# Rhodobacter capsulatus mopA mopB double deletion versus wild type with added molybdate

MopA and MopB are redundant molybdate-responsive repressors in Rhodobacter capsulatus. When molybdenum is available, they shut down anfA, the activator of the iron-only nitrogenase genes, and molybdate uptake genes. The double deletion mutant and the wild type were grown phototrophically in minimal medium with serine as nitrogen source and 10 µM sodium molybdate.

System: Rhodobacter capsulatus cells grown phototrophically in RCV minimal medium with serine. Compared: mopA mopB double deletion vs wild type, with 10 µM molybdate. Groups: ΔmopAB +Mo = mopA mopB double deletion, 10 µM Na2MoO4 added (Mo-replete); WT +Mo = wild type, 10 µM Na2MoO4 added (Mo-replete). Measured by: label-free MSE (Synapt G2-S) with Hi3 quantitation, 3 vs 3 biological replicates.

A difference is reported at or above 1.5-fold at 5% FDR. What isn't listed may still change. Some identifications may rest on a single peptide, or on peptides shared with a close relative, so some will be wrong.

Of 624 proteins compared, 12 were higher and 15 lower in “ΔmopAB +Mo” than in “WT +Mo”.

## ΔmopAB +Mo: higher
* anfH nitrogenase iron protein [[gene=anfH]]	37x, 3/3 agree
* anfK nitrogenase iron-iron protein subunit beta [[gene=anfK]]	6.4x, 3/3 agree
* potD3 polyamine ABC transporter periplasmic polyamine-binding protein PotD [[gene=potD3]]	4.7x, 3/3 agree
* bchE magnesium-protoporphyrin IX monomethyl ester anaerobic oxidative cyclase [[gene=bchE]]	3.7x, 3/3 agree
* bchN light-independent protochlorophyllide reductase N subunit [[gene=bchN]]	3.1x, 3/3 agree
* hemA 5-aminolevulinate synthase [[gene=hemA]]	2.5x, 3/3 agree
* bchB light-independent protochlorophyllide reductase subunit B [[gene=bchB]]	2.4x, 3/3 agree
* bchI magnesium chelatase ATPase subunit I [[gene=bchI]]	2x, 3/3 agree
* hemE uroporphyrinogen decarboxylase [[gene=hemE]]	2x, 3/3 agree
* rplQ 50S ribosomal protein L17 [[gene=rplQ]]	1.7x, 3/3 agree
* hemC hydroxymethylbilane synthase [[gene=hemC]]	1.7x, 3/3 agree
* RCAP_rcc03163 hypothetical protein [[gene=RCAP_rcc03163]]	1.5x, 3/3 agree

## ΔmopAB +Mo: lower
* oppA1 oligopeptide ABC transporter periplasmic oligopeptide-binding protein OppA [[gene=oppA1]]	3.4x, 3/3 agree
* hisJ polar amino acid ABC transporter periplasmic polar amino acid-binding protein HisJ [[gene=hisJ]]	3.3x, 3/3 agree
* bfr bacterioferritin [[gene=bfr]]	2.8x, 3/3 agree
* dctP1 TRAP C4-dicarboxylate transport system permease subunit DctP [[gene=dctP1]]	2.7x, 3/3 agree
* potF polyamine ABC transporter periplasmic polyamine-binding protein PotF [[gene=potF]]	2.7x, 3/3 agree
* RCAP_rcc03124 hypothetical protein [[gene=RCAP_rcc03124]]	2.5x, 2/2 agree
* ihfB integration host factor subunit beta [[gene=ihfB]]	2.5x, 3/3 agree
* RCAP_rcc02109 hypothetical protein [[gene=RCAP_rcc02109]]	2.3x, 3/3 agree
* aglE alpha-glucoside ABC transporter substrate-binding protein [[gene=aglE]]	2x, 3/3 agree
* nifH1 nitrogenase iron protein [[gene=nifH1]]	2x, 3/3 agree
* nifX nitrogen fixation protein NifX [[gene=nifX]]	1.8x, 3/3 agree
* phaR polyhydroxyalkanoate synthesis repressor PhaR [[gene=phaR]]	1.8x, 3/3 agree
* RCAP_rcc01546 AMP-dependent synthetase and ligase [[gene=RCAP_rcc01546]]	1.8x, 3/3 agree
* RCAP_rcc02022 polyols ABC transporter periplasmic polyols-binding protein [[gene=RCAP_rcc02022]]	1.8x, 3/3 agree
* ushA 5'-nucleotidase [[gene=ushA]]	1.8x, 3/3 agree

The iron-only nitrogenase subunits AnfH (37-fold) and AnfK (6.4-fold) rose in the mutant despite the molybdate, as expected when Mo-dependent repression of anfA is lost; the Mo-nitrogenase proteins NifH1 and NifX were about twofold lower. Several bacteriochlorophyll and tetrapyrrole biosynthesis enzymes (BchE, BchN, BchB, BchI, HemA, HemE, HemC) were also higher. These have no obvious link to MopA or MopB and may reflect differences in pigmentation between the strains or cultures.